JEQ12_011134 – Elongation factor 1-gamma, Ovis aries

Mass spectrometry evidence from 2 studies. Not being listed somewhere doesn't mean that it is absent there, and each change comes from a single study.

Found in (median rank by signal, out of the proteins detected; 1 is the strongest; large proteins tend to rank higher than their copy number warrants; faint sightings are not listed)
- liver | rank 360 of 4800 (1 study)

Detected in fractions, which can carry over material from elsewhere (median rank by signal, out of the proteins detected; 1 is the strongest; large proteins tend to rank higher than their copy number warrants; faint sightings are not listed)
- amniotic epithelial cells, culture medium | rank 210 of 2400 (1 study)
- amniotic epithelial cells, microvesicle-depleted culture medium | rank 300 of 2100 (1 study)